Timm13 Mitochondrial import inner membrane translocase subunit Tim13, Rattus norvegicus [P62076]

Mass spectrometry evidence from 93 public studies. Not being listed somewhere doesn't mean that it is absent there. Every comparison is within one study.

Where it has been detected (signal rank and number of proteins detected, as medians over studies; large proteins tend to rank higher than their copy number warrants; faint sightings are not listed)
  atrial cardiomyocytes — #210 of 4400 (1 study)
  kidney tubules — #390 of 5900 (1 study)
  primitive heart tube — #510 of 7100 (1 study)
  heart ventricle — #300 of 2100 (1 study)
  heart — #370 of 3100 (12 studies, middle half 320 to 700)
  glomerulus — #560 of 6200 (1 study)
  cerebral cortex — #450 of 3900 (1 study)
  heart primordium — #630 of 7200 (1 study)
  left ventricle — #560 of 5400 (1 study)
  right ventricle — #450 of 3200 (2 studies, 320 to 580)
  muscle — #320 of 1400 (1 study)
  cerebellar white matter — #610 of 4900 (1 study)
  left atrium — #680 of 5600 (1 study)
  right atrium — #710 of 5700 (1 study)
  kidney — #610 of 4000 (6 studies, 280 to 1400)
  heart left ventricle — #610 of 3300 (5 studies, 310 to 1100)
  spleen — #570 of 2600 (1 study)
  prostate — #690 of 3900 (1 study)
  plantaris muscle — #380 of 1100 (1 study)
  primary hepatocytes — #530 of 2200 (1 study)
  liver — #680 of 3300 (13 studies, middle half 480 to 920)
  ependymal cells — #400 of 1100 (1 study)
  submandibular gland — #820 of 4700 (1 study)
  bone marrow mesenchymal stromal cells — #1100 of 7300 (1 study)
  frontal cortex — #890 of 4800 (1 study)
  testis — #800 of 3000 (4 studies, 470 to 1900)
  Sertoli cells — #1100 of 4400 (1 study)
  cerebellum molecular layer — #1200 of 5100 (1 study)
  brain — #960 of 3100 (8 studies, middle half 600 to 1100)
  hippocampus — #1200 of 4200 (10 studies, middle half 960 to 2000)
  cortical neurons — #1000 of 3300 (2 studies, 580 to 1500)
  spermatocytes — #1200 of 4300 (1 study)
  spinal dorsal horn — #750 of 1700 (1 study)
  PC12 cells — #1200 of 3700 (2 studies, 800 to 1500)
  cardiac fibroblasts — #1000 of 2800 (1 study)
  skeletal muscle — #980 of 2600 (2 studies, 360 to 1600)
  NR8383 macrophages — #780 of 1300 (1 study)
  astrocytes — #1300 of 3700 (1 study)
  INS-1 cells — #1500 of 4600 (1 study)
  spinal cord — #1700 of 5500 (4 studies, 520 to 2600)
  neocortex — #1300 of 3300 (1 study)
  NR8383 cells — #850 of 1300 (1 study)
  thymus — #1600 of 3800 (1 study)
  colon — #1100 of 1800 (1 study)
  cardiomyocytes — #1700 of 4200 (2 studies, 720 to 2800)
  visual cortex — #1200 of 1900 (1 study)
  lung — #2000 of 5100 (3 studies, 1000 to 3200)
  lateral septum — #1700 of 3800 (1 study)
  spermatids — #1800 of 4200 (1 study)
  RCS cells — #1700 of 3400 (1 study)
  medial amygdala — #2000 of 4500 (1 study)
  INS-1 832/13 cells — #1700 of 3200 (1 study)
  trigeminal ganglion — #2600 of 4800 (1 study)
  INS-1E cells — #3200 of 6300 (2 studies, 1500 to 4800)
  nucleus accumbens — #3100 of 5900 (2 studies, 2500 to 3700)
  cultured neuronal cells — #3900 of 6300 (1 study)
  neurointermediate lobe of pituitary — #4400 of 7400 (2 studies)

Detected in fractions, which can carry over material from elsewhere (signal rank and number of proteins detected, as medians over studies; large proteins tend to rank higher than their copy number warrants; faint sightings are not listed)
  liver, microsomes — #900 of 5400 (1 study)
  right ventricle, mitochondria — #630 of 2500 (1 study)
  striatum, membranes — #650 of 2400 (1 study)
  INS-1E cells, membranes — #1900 of 9300 (1 study)

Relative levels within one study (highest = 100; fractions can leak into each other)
  heart 100, liver 81, kidney 52, brain 34, down to lung 6
  kidney 100, skeletal muscle 62, testis 56, lung 24
  liver 100, kidney 78, brain 55, testis 44
  fractions of INS-1E cells: membranes 100, whole 26, nucleus 8, cytoplasm 1

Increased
  angiotumoroid (tumor cells plus microvascular fragments) vs microvascular fragment spheroid — angiotumoroids of primary rat breast tumor cells co-cultured with adipose-derived microvascular fragments in low-attachment culture vs spheroids of rat adipose-derived microvascular fragments grown in low-attachment culture — 1.9× (n=4)

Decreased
  Tbx18 transduction vs GFP transduction — neonatal rat ventricular myocytes in culture — 1.8× (n=5)
  Torin1 vs untreated, Tex264 knockout — rat RCS chondrosarcoma cells — 1.6× (n=4)

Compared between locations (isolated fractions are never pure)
  brain vs liver — Rattus norvegicus — 1.7× lower (n=3)
  cardiac fibroblasts vs cardiomyocytes — Rattus norvegicus — 2× lower (n=3)
  cytoplasm vs total lysate — Rattus norvegicus INS-1E cells — 32× lower (n=3)
  membrane fraction vs total lysate — Rattus norvegicus INS-1E cells — 3.1× higher (n=3)
  nucleus vs total lysate — Rattus norvegicus INS-1E cells — 3.3× lower (n=3)
  kidney vs lung — Rattus norvegicus — 9× higher (n=8, technical repeats)
  tubules vs glomeruli, after ex vivo perifusion — Rattus norvegicus — 2.2× higher (n=3)
  liver vs brain — Rattus norvegicus — 2.3× higher (n=8, technical repeats)
  lung vs kidney — Rattus norvegicus — 4.3× lower (n=4)
  skeletal muscle vs heart — Rattus norvegicus — 2.7× lower (n=8, technical repeats)
  testis vs kidney — Rattus norvegicus — 1.7× lower (n=4)
  testis vs liver — Rattus norvegicus — 2.2× lower (n=3)